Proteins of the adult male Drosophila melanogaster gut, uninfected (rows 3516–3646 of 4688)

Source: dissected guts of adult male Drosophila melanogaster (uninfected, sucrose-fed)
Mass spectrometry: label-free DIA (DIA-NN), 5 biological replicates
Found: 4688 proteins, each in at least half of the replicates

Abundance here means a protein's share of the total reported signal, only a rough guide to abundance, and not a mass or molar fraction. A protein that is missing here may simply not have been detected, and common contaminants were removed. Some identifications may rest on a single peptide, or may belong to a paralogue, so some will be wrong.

usp, Protein ultraspiracle  16 ppm
Msr-110, Msr-110, isoform C  16 ppm
Tmx3, LD24073p  16 ppm
GXIVsPLA2, GXIVsPLA2, isoform A  16 ppm
Dmel\CG6569, RE30121p  16 ppm
Noc1, Nucleolar complex protein 1  16 ppm
CG6529, FI03320p  16 ppm
Setd3, Actin-histidine N-methyltransferase  16 ppm
CG2614, eEF1A lysine and N-terminal methyltransferase homolog  16 ppm
TfIIFbeta, General transcription factor IIF subunit 2  16 ppm
l(3)neo7, U6 snRNA-associated Sm-like protein LSm8  16 ppm
BCL7-like, BCL7-like  16 ppm
Fbl6, F-box and leucine-rich repeat protein 6, isoform A  16 ppm
kay, Transcription factor kayak, isoforms A/B/F  16 ppm
Timp, Tissue inhibitor of metalloproteinase  16 ppm
CG6263, Phospholipid-transporting ATPase  16 ppm
MESR3, Misexpression suppressor of ras 3, isoform B  16 ppm
Ddx1, ATP-dependent RNA helicase Ddx1  16 ppm
Jupiter, Microtubule-associated protein Jupiter  16 ppm
Syx4, Syntaxin-4  16 ppm
Bka, Bekka  16 ppm
Dmel\CG10898, LD28119p  16 ppm
tai, Taiman, isoform G  16 ppm
CG1785, Ribosome biogenesis protein NOP53  16 ppm
Arp10, Actin-related protein 10, isoform A  16 ppm
Rtc1, Probable RNA 3'-terminal phosphate cyclase-like protein  16 ppm
Dtd, D-aminoacyl-tRNA deacylase  16 ppm
ATPsynbetaL, ATP synthase subunit beta  16 ppm
Dmel\CG12945, FI11941p  16 ppm
Dmel\CG5114, Uncharacterized protein, isoform B  16 ppm
Ns2, Nucleolar GTP-binding protein 2  16 ppm
Dmel\CG7881, Putative inorganic phosphate cotransporter  16 ppm
ZnT41F, LD05335p  16 ppm
Glyat, Glycine N-acyltransferase  16 ppm
aqrs, Aquarius  16 ppm
Dmel\CG11095, LP09908p  16 ppm
janA, Sex-regulated protein janus-A  16 ppm
Dgp-1, Dgp-1, isoform A  16 ppm
Hsp27, Heat shock protein 27  16 ppm
ACAT, O-acyltransferase  16 ppm
IscU, Iron-sulfur cluster assembly enzyme IscU  16 ppm
PhLP2, Phosducin-like protein 2  16 ppm
Liprin-beta, AT31531p  16 ppm
38B.13, FI02810p  16 ppm
Dmel\CG10126, GH08978p  15 ppm
Ctr9, Ctr9, isoform A  15 ppm
Naa35, N-alpha-acetyltransferase 35, NatC auxiliary subunit homolog  15 ppm
CG12056, Neuferricin homolog  15 ppm
Dmel\CG4332, Lipid scramblase CLPTM1L  15 ppm
Dmel\CG11892, GH09761p  15 ppm
Sec6, Exocyst complex component 3  15 ppm
eIF2D, Eukaryotic translation initiation factor 2D  15 ppm
Dmel\CG9684, Veneno  15 ppm
Pfdn2, Probable prefoldin subunit 2  15 ppm
Dmel\CG12909, CG12909 protein  15 ppm
Heatr1, HEAT repeat-containing protein 1 homolog  15 ppm
CG18415, Peptidase_M14 domain-containing protein  15 ppm
Dmel\CG32536, LD05272p  15 ppm
thoc5, THO complex subunit 5  15 ppm
Dmel\CG3909, Uncharacterized protein  15 ppm
Sfp78E, Seminal fluid protein 78E, isoform B  15 ppm
ksh, Protein kish  15 ppm
bnb, Protein bangles and beads  15 ppm
Dmel\CG31689, Uncharacterized protein, isoform H  15 ppm
Tmem63, Mechanosensitive cation channel Tmem63  15 ppm
Arc2, Activity-regulated cytoskeleton associated protein 2  15 ppm
CG7860, Probable isoaspartyl peptidase/L-asparaginase CG7860  15 ppm
Ccdc6, LD23434p  15 ppm
fa2h, Fatty acid 2-hydroxylase  15 ppm
Nmdmc, Bifunctional methylenetetrahydrofolate dehydrogenase/cyclohydrolase, mitochondrial  15 ppm
qkr58E-1, GH05812p  15 ppm
Trm1, tRNA (guanine(26)-N(2))-dimethyltransferase  15 ppm
Ube4A, Ubiquitin conjugation factor E4 A  15 ppm
Vrp1, Verprolin 1, isoform G  15 ppm
Dmel\CG2186, Uncharacterized protein, isoform C  15 ppm
Cerk, Ceramide kinase, isoform A  15 ppm
CG14722, WD repeat-containing protein 55 homolog  15 ppm
Dmel\CG18324, Uncharacterized protein, isoform B  15 ppm
Lamtor4, Ragulator complex protein LAMTOR4 homolog  15 ppm
l(2)05287, FI12406p  15 ppm
Tnpo, Transportin-1  15 ppm
Dmel\CG9921, RE16337p  15 ppm
Dm_2L:23546, Uncharacterized protein, isoform E  15 ppm
TMPK, Thymidylate kinase  15 ppm
Ns4, Guanine nucleotide-binding protein-like 1  15 ppm
Mal-B1, Alpha-glucosidase  15 ppm
KdelR, ER lumen protein-retaining receptor  15 ppm
Dmel\CG40298, MIP30541p  15 ppm
Dmel\CG2747, HEAT repeat-containing protein 5A  15 ppm
pHCl-2, pH-sensitive chloride channel 2  15 ppm
BG:BACR44L22.2, Metalloendopeptidase  15 ppm
Dmel\CG3652, Protein YIPF  15 ppm
Glyctk, Glycerate kinase  15 ppm
Mlf, Myeloid leukemia factor  15 ppm
Cpr49Ab, Cuticular protein 49Ab  15 ppm
Ype, Protein yippee  15 ppm
BcDNA:LP01183, CG8661 protein  15 ppm
Dmel\CG11158, RH22417p  15 ppm
Pop1, FI18256p1  15 ppm
CG12822-PA, Uncharacterized protein, isoform A  15 ppm
Dmel\CG17930, LP08815p  15 ppm
Su(dx), E3 ubiquitin-protein ligase Su(dx)  15 ppm
Dmel\CG2972, RNA-binding protein NOB1  15 ppm
aux, Auxilin, isoform A  15 ppm
Cyp318a1, Probable cytochrome P450 318a1  15 ppm
Dmel\CG12929, GEO10290p1  15 ppm
Top3beta, DNA topoisomerase 3-beta  15 ppm
Dmel\CG16762, LP12691p  15 ppm
Ugt36A1, IP04436p  15 ppm
CG13770, FI18525p1  15 ppm
Dmel\CG12848, IP05433p  15 ppm
CG9705, Cold shock domain-containing protein CG9705  15 ppm
ValRS-m, Valine--tRNA ligase  15 ppm
Dmel\CG9864, LP19554p  15 ppm
Elp3, Elongator complex protein 3  15 ppm
cg17026, Inositol-1-monophosphatase  15 ppm
Met75Ca, MET75Ca protein  15 ppm
Dmel\CG1246, RE02644p  15 ppm
cg7879, FI22004p1  15 ppm
Ns3, Large subunit GTPase 1 homolog  15 ppm
cg4266, Insulator su(Hw) mRNA adaptor, isoform B  15 ppm
l(2)k01209, Uridine kinase  15 ppm
Dmel\CG6972, Uncharacterized protein, isoform B  15 ppm
Aps, Aps, isoform A  15 ppm
CG10982, Uncharacterized protein, isoform B  15 ppm
wmd, Serine-threonine kinase receptor-associated protein  15 ppm
Mcr, LD23292p  15 ppm
GAPcenA, GTPase activating protein and centrosome-associated, isoform B  14 ppm
CG3527, Ribosomal RNA small subunit methyltransferase NEP1  14 ppm
Dmel\CG3008, Serine/threonine-protein kinase RIO3  14 ppm
Polr2G, DNA-directed RNA polymerase II subunit RPB7  14 ppm